# Drosophila melanogaster Herp, Homocysteine-induced endoplasmic reticulum protein, isoform A

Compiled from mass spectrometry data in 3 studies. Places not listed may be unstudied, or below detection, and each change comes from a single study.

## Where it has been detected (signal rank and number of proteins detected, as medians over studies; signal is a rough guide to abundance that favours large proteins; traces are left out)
* testis | #3600 of 5700 (1 study)

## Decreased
* dissected guts of adult male Drosophila melanogaster; P. entomophila infection (6 h) vs uninfected: 1.8x (n=5)
* dissected guts of adult male Drosophila melanogaster; P. entomophila infection (16 h) vs uninfected: 4.2x (n=5)
* dissected guts of adult female Drosophila melanogaster; P. entomophila infection (16 h) vs uninfected: 1.8x (n=5)
* Drosophila S2R+ cells; Fl(2)d knockdown vs lacZ control knockdown: quantified only in lacZ control (n=4)